== Large ribosomal subunit protein mL55 (MRPL55), Homo sapiens (entries 1 to 227 of 454) ==

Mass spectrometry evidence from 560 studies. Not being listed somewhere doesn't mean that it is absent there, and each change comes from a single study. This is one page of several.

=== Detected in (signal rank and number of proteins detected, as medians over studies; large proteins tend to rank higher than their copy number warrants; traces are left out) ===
  VL-17A cells [#570 of 6100 (1 study)]
  PEO1 cells [#870 of 6300 (1 study)]
  OV231 cells [#1400 of 7200 (1 study)]
  jejunal enteroids [#1400 of 6700 (1 study)]
  KM12C cells [#1600 of 6800 (1 study)]
  jejunal mucosa [#1700 of 6400 (1 study)]
  occipital artery [#1400 of 4200 (1 study)]
  SK-N-BE(2)-C cells [#1500 of 4700 (1 study)]
  NCI-H292 cells [#1800 of 6000 (1 study)]
  HMy2.C1R cells [#2000 of 7700 (1 study)]
  AGS cells [#1700 of 5300 (3 studies, 1500 to 3000)]
  leukemic stem/progenitor cells [#2100 of 7800 (1 study)]
  mobilized peripheral blood CD34+ cells [#2100 of 8300 (1 study)]
  T-47D cells [#1600 of 4700 (2 studies, 1500 to 1700)]
  KM12SM cells [#1900 of 6700 (1 study)]
  KM12 cells [#1900 of 6700 (1 study)]
  N/TERT-1 keratinocytes [#2000 of 6900 (1 study)]
  CaOV3 cells [#1700 of 5000 (1 study)]
  glioblastoma primary cells [#1400 of 3200 (1 study)]
  intestinal organoid monolayers (Homo sapiens with microbial community) [#2000 of 6300 (1 study)]
  iPSC-derived cardiomyocytes [#2000 of 6300 (4 studies, 1600 to 3500)]
  endothelial colony forming cells [#2400 of 8300 (1 study)]
  lung endothelial cells [#2400 of 8500 (1 study)]
  brain endothelial cells [#2400 of 8500 (1 study)]
  rectal cancer [#1700 of 4000 (1 study)]
  melanoma tumor [#1400 of 2700 (1 study)]
  differentiated neural progenitor cells [#2000 of 5900 (1 study)]
  MD55A3 cells [#2300 of 7700 (1 study)]
  SEM cells [#2400 of 8100 (1 study)]
  prostate cancer cells [#2500 of 8400 (2 studies, 2300 to 2600)]
  T-REx-293 cells [#2300 of 7100 (2 studies, 2000 to 2500)]
  kidney endothelial cells [#2500 of 8500 (1 study)]
  iPSC-derived macrophages [#2300 of 7200 (2 studies, 1400 to 3300)]
  aortic smooth muscle cells [#2000 of 5300 (1 study)]
  SW620 cells [#2300 of 6800 (3 studies, 1900 to 3100)]
  BeWo b30 cells [#1700 of 4000 (1 study)]
  lung adenocarcinoma cells [#2300 of 7100 (2 studies, 1200 to 3500)]
  LS174T cells [#2100 of 6000 (1 study)]
  IGROV1 cells [#2000 of 5200 (1 study)]
  LNCaP cells [#2200 of 6300 (5 studies, 1300 to 3900)]
  telencephalic organoids [#2100 of 5900 (1 study)]
  H441 cells [#2500 of 7700 (2 studies, 2400 to 2500)]
  induced hepatocytes [#2200 of 5900 (1 study)]
  OVSAHO cells [#2000 of 5000 (1 study)]
  BE(2)-C cells [#2100 of 5400 (2 studies, 1900 to 2300)]
  temporal artery [#1800 of 4200 (1 study)]
  aortic endothelial cells [#2600 of 8600 (1 study)]
  iPSC-derived neurons [#2400 of 6900 (5 studies, 1400 to 3800)]
  HFFF-TERT fibroblasts [#2200 of 5700 (1 study)]
  A549 cells (Homo sapiens with Influenza A virus) [#2700 of 8600 (3 studies, 2400 to 4700)]
  cardiac endothelial cells [#2700 of 8400 (1 study)]
  HFFF-TERT fibroblasts (Homo sapiens with Vaccinia virus) [#2300 of 5800 (1 study)]
  Huh7 cells [#2600 of 7500 (8 studies, middle half 2500 to 3700)]
  low-grade serous ovarian carcinoma cell lines [#2200 of 5500 (1 study)]
  BLM cells [#2600 of 7700 (1 study)]
  neurons [#2300 of 5800 (1 study)]
  OV81.2 cells [#2600 of 7200 (1 study)]
  KURAMOCHI cells [#2200 of 5100 (1 study)]
  A2780 cells [#2600 of 7300 (3 studies, 2200 to 4100)]
  jejunal enterocytes [#2400 of 6200 (1 study)]
  LP-1 cells [#2800 of 8100 (1 study)]
  MCF7 cells [#2500 of 6600 (13 studies, middle half 2200 to 4100)]
  SK-MEL-147 cells [#2700 of 8000 (1 study)]
  ES-2 cells [#2200 of 4800 (1 study)]
  blood outgrowth endothelial cells [#2800 of 8300 (1 study)]
  HepG2 cells [#2500 of 6200 (19 studies, middle half 2000 to 3100)]
  iPSC-derived dopaminergic neurons [#2900 of 8800 (1 study)]
  Expi293F cells [#1800 of 3400 (1 study)]
  liver endothelial cells [#2900 of 8400 (1 study)]
  iPSC-derived cardioids [#2200 of 4600 (1 study)]
  OPM-2 cells [#2900 of 8100 (1 study)]
  skeletal muscle [#2200 of 4400 (2 studies, 1800 to 2500)]
  HUVEC [#3100 of 8900 (2 studies, 2700 to 3400)]
  C3A cells [#1900 of 3400 (1 study)]
  Calu-3 cells [#2800 of 7400 (2 studies, 1900 to 3700)]
  double-positive cells [#2500 of 5800 (1 study)]
  NUGC-4 cells [#1600 of 2300 (1 study)]
  SK-OV-3 cells [#1800 of 2900 (2 studies, 600 to 2900)]
  HEK293 cells [#2700 of 6900 (31 studies, middle half 2100 to 3200)]
  HEK293 Flp-In cells [#3000 of 8400 (1 study)]
  imBMEP-A cells [#1900 of 3500 (1 study)]
  skin organoid epidermis [#2800 of 7100 (1 study)]
  MM.1S cells [#2400 of 5400 (7 studies, 1300 to 5600)]
  MelJuSo cells [#2700 of 6700 (1 study)]
  Huh7 cells (Homo sapiens with SARS coronavirus) [#2700 of 6500 (1 study)]
  myocardium [#2600 of 6000 (1 study)]
  NCI-H1975 cells [#3000 of 7900 (1 study)]
  lymphoma cell lines [#3200 of 9100 (1 study)]
  colorectal cancer organoids [#2700 of 6300 (2 studies)]
  MCF10A cells [#2900 of 7300 (4 studies, 1800 to 4800)]
  OVCAR-3 cells [#3100 of 8700 (2 studies, 2000 to 4300)]
  HMC3 cells [#3000 of 8100 (2 studies, 2500 to 3600)]
  A549 cells (Homo sapiens with Human adenovirus C serotype 5) [#2500 of 5600 (1 study)]
  RH36 cells [#2200 of 4300 (1 study)]
  RD cells [#3000 of 7700 (2 studies, 2400 to 3600)]
  A431 cells [#3000 of 7900 (3 studies, 2300 to 3100)]
  NCI-H2030 cells [#2700 of 6200 (1 study)]
  MIA PaCa-2 cells [#2800 of 6400 (4 studies, 1500 to 3300)]
  JHOC-5 cells [#2900 of 6900 (2 studies, 1900 to 3800)]
  VCaP cells [#2700 of 6300 (2 studies, 2200 to 3200)]
  A549 cells (Homo sapiens with Severe acute respiratory syndrome coronavirus 2) [#2700 of 6000 (2 studies, 2300 to 3000)]
  Caco-2 cells [#2300 of 4500 (3 studies, 1600 to 4400)]
  Merkel cell carcinoma xenograft tumor (Homo sapiens with Mus musculus) [#3600 of 11000 (1 study)]
  A375R cells [#2600 of 5600 (1 study)]
  pancreatic cancer cells [#2800 of 6300 (3 studies, 2500 to 3900)]
  Panc-1 cells [#2800 of 6600 (5 studies, 2300 to 4000)]
  OE33 cells [#2600 of 5500 (1 study)]
  U-87 MG cells [#3100 of 7900 (2 studies, 2100 to 4100)]
  heart left ventricle [#2900 of 6800 (2 studies, 2800 to 3000)]
  hepatocyte-like cells [#2000 of 3300 (1 study)]
  heart [#2300 of 4200 (3 studies, 1700 to 2800)]
  CuFi-5 cells [#2100 of 3700 (1 study)]
  bone marrow plasma cells [#2200 of 3900 (1 study)]
  HT-29 cells [#3100 of 7500 (5 studies, 780 to 5000)]
  SK-BR-3 cells [#2400 of 4500 (2 studies, 1700 to 3100)]
  MEG-01 cells [#3000 of 7300 (2 studies, 2200 to 3900)]
  KMS-34 cells [#2400 of 4700 (1 study)]
  Hep3B2.1-7 cells [#2900 of 6600 (1 study)]
  dermal fibroblasts [#2800 of 6100 (4 studies, 2500 to 5800)]
  proximal tubular epithelial cells [#2900 of 6400 (1 study)]
  cardiac organoids [#2600 of 5200 (2 studies, 2500 to 2700)]
  liver metastasis [#3000 of 7000 (1 study)]
  GP2d cells [#3000 of 6700 (1 study)]
  hepatocytes [#2600 of 5200 (1 study)]
  NIH:OVCAR-3 cells [#2600 of 4900 (1 study)]
  iPSC-derived cardiac cells [#3000 of 6800 (1 study)]
  Ishikawa cells [#3000 of 6800 (1 study)]
  KYSE-270 cells [#3300 of 8300 (1 study)]
  Ramos cells [#2700 of 5500 (4 studies, 2200 to 3900)]
  fibroblasts [#2900 of 6100 (2 studies, 2700 to 3000)]
  melanoma [#2600 of 4800 (1 study)]
  THP-1 cells [#2900 of 6100 (9 studies, middle half 2700 to 3400)]
  OECM-1 cells [#3000 of 6700 (1 study)]
  OMM2.3 cells [#2100 of 3300 (1 study)]
  IMR-32 cells [#2100 of 3200 (1 study)]
  microglia [#3100 of 7200 (1 study)]
  HEK293T cells [#2900 of 6200 (25 studies, middle half 2400 to 3100)]
  induced neurons [#3000 of 6400 (3 studies, 1800 to 4400)]
  hepatic progenitor cells [#2200 of 3400 (1 study)]
  OCI-AML3 cells [#2400 of 4200 (2 studies, 2300 to 2600)]
  iPSC-derived astrocytes [#3100 of 6800 (4 studies, 2800 to 4100)]
  pancreatic cancer cell lines [#2200 of 3500 (1 study)]
  medulloblastoma tumor [#3400 of 8300 (1 study)]
  EA.hy926 cells [#3300 of 7900 (2 studies, 2700 to 4000)]
  SU.86.86 cells [#3400 of 7900 (1 study)]
  cardiac microtissue [#2200 of 3300 (1 study)]
  THP-1 macrophages [#2800 of 5500 (4 studies, 2300 to 3100)]
  PSN1 cells [#3600 of 8900 (1 study)]
  SW1463 cells [#3600 of 8600 (1 study)]
  HL-60 cells [#2900 of 5700 (3 studies, 2100 to 3800)]
  H1299 cells [#3400 of 7500 (2 studies, 2600 to 4100)]
  cardiac fibroblasts [#2400 of 3900 (1 study)]
  skin fibroblasts [#2900 of 5700 (3 studies, 870 to 3000)]
  monocytes [#2400 of 3900 (1 study)]
  H4 cells [#2800 of 5100 (1 study)]
  Huh7 cells (Homo sapiens with MERS coronavirus) [#3200 of 6900 (1 study)]
  AML cells [#3000 of 6000 (3 studies, 1400 to 4100)]
  ERα-CALUX cells [#2700 of 4700 (1 study)]
  HAP1 cells [#3400 of 7600 (5 studies, 2300 to 4600)]
  bronchial epithelial cells (Homo sapiens with Severe acute respiratory syndrome coronavirus 2) [#2900 of 5400 (1 study)]
  iPSC-derived midbrain dopaminergic neurons [#3200 of 6800 (2 studies, 2200 to 4300)]
  Hs 578T cells [#3000 of 5800 (1 study)]
  valve interstitial cells [#3400 of 7600 (1 study)]
  neural progenitor cells [#3400 of 7300 (3 studies, 2800 to 3600)]
  H460 cells [#3200 of 6500 (1 study)]
  U2OS cells [#3200 of 6500 (12 studies, middle half 2800 to 3400)]
  kidney cortex [#3100 of 6200 (1 study)]
  SH-SY5Y cells [#3400 of 7500 (11 studies, middle half 2500 to 4300)]
  DLD-1 cells [#3700 of 8900 (3 studies, 3400 to 4100)]
  SK-MEL-2 cells [#3200 of 6600 (1 study)]
  A549 cells [#3300 of 6900 (19 studies, middle half 2800 to 3700)]
  OMM2.5 cells [#2300 of 3400 (1 study)]
  skin tumor [#3200 of 6500 (1 study)]
  NB1 cells [#3700 of 8300 (2 studies, 3500 to 3900)]
  hematopoietic stem cells [#2400 of 3500 (1 study)]
  451Lu cells [#2500 of 4000 (1 study)]
  renal proximal tubular epithelial cells (Homo sapiens with BK polyomavirus) [#3200 of 6400 (1 study)]
  breast tumor [#3000 of 5700 (2 studies, 2000 to 4000)]
  stem cell-derived islets [#2800 of 4700 (1 study)]
  SaOS-2 cells [#3400 of 7000 (1 study)]
  Flp-In 293 cells [#3500 of 7700 (1 study)]
  A375 cells [#3100 of 5800 (7 studies, 2300 to 4000)]
  left ventricle [#2900 of 5000 (3 studies, 1900 to 4700)]
  HCT116 cells [#3200 of 6000 (22 studies, middle half 2500 to 3600)]
  HepAD38 cells [#2700 of 4400 (1 study)]
  SK-HEP-1 cells [#2500 of 3600 (1 study)]
  PC-3 cells [#3500 of 7500 (5 studies, 2200 to 4800)]
  SW480 cells [#3400 of 6900 (7 studies, 2000 to 4700)]
  GSC456 glioblastoma stem cells [#3500 of 7000 (1 study)]
  22Rv1 cells [#3000 of 5200 (7 studies, 1300 to 4000)]
  cancer cell lines [#3500 of 6900 (2 studies, 2600 to 4300)]
  TT cells [#3700 of 8100 (1 study)]
  cancer-associated fibroblasts [#3400 of 6700 (2 studies, 3100 to 3700)]
  SNU-423 cells [#3400 of 6600 (1 study)]
  hESC-derived organoids [#3500 of 7200 (1 study)]
  SK-N-BE(2) cells [#3100 of 5600 (1 study)]
  A549-ACE2 cells [#3100 of 5400 (2 studies, 2600 to 3500)]
  MAST109 cells [#3900 of 8700 (1 study)]
  RPE1 cells [#2800 of 4600 (3 studies, 1700 to 3700)]
  nasal epithelium ALI culture [#2800 of 4300 (1 study)]
  nasal epithelium ALI culture (Homo sapiens with Severe acute respiratory syndrome coronavirus 2) [#2800 of 4300 (1 study)]
  BT40 cells [#2900 of 4600 (1 study)]
  K562 cells [#3500 of 7100 (11 studies, middle half 2700 to 3900)]
  pericytes (Homo sapiens with Severe acute respiratory syndrome coronavirus 2) [#3400 of 6500 (1 study)]
  umbilical vein endothelial cells [#3300 of 5900 (2 studies, 3000 to 3500)]
  brain [#3100 of 5500 (2 studies, 3000 to 3300)]
  patient-derived tumoroids [#3500 of 6600 (1 study)]
  pericytes (Homo sapiens with Human immunodeficiency virus 1 with Severe acute respiratory syndrome coronavirus 2) [#3400 of 6500 (1 study)]
  embryonic stem cells [#3600 of 7200 (3 studies, 2500 to 5900)]
  neuroblastoma cells [#2600 of 3800 (1 study)]
  SET-2 cells [#3300 of 5900 (1 study)]
  OCI-AML5 cells [#3300 of 5900 (1 study)]
  A549 cells (Homo sapiens with Simian adenovirus Y25 with Severe acute respiratory syndrome coronavirus 2) [#3400 of 6400 (1 study)]
  MCF7 and T47D cells [#3700 of 7400 (1 study)]
  Caco-2 cells (Homo sapiens with Severe acute respiratory syndrome coronavirus 2) [#3000 of 4900 (3 studies, 2300 to 4400)]
  KG-1 cells [#3400 of 6000 (1 study)]
  trophoblast stem cells [#3100 of 5200 (2 studies, 2900 to 3400)]
  colon [#2900 of 4300 (3 studies, 920 to 3200)]
  Jurkat cells [#3800 of 7500 (5 studies, 2500 to 4400)]
  liver [#3000 of 4800 (3 studies, 2900 to 3800)]
  HT-1080 cells [#4000 of 8200 (3 studies, 1900 to 4800)]
  A549-ACE2 cells (Homo sapiens with Severe acute respiratory syndrome coronavirus 2) [#3200 of 5400 (2 studies, 2900 to 3600)]
  fibroblasts (Homo sapiens with human cytomegalovirus) [#3600 of 6600 (1 study)]
  SK-MEL-239 cells [#3000 of 4700 (1 study)]
  right atrium [#3200 of 5200 (2 studies, 3000 to 3400)]
  HaCaT cells [#3700 of 7100 (4 studies, 2400 to 3900)]
  RPMI-8226 cells [#3500 of 6200 (2 studies, 3100 to 3800)]